Title: Set1/Ash2 histone methyltransferase complex subunit ASH2 (ash2), Drosophila melanogaster

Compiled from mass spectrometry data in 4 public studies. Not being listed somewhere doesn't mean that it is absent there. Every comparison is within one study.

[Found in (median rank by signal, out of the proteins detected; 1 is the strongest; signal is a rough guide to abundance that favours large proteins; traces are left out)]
  S2R+ cells [no. 1700 of 4200 (1 study)]
  preblastoderm embryo extract [no. 1400 of 2500 (1 study)]
  head [no. 3700 of 5800 (2 studies, 3300 to 4100)]